Title: Danio rerio mrpl2 (Large ribosomal subunit protein uL2m)

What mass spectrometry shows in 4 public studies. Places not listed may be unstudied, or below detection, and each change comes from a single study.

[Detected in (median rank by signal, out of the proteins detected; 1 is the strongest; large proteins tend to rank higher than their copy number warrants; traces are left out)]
ventricle; rank 2300 of 5000 (1 study)
PAC2 cells; rank 2900 of 6400 (1 study)
larval trunk; rank 3200 of 6800 (1 study)
atrium; rank 3100 of 5300 (1 study)
liver; rank 3600 of 5200 (1 study)

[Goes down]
zebrafish PAC2 embryonic cell line cultured cells; day 18 (early stationary phase) vs day 7 (mid-exponential phase): 1.6-fold (n=3)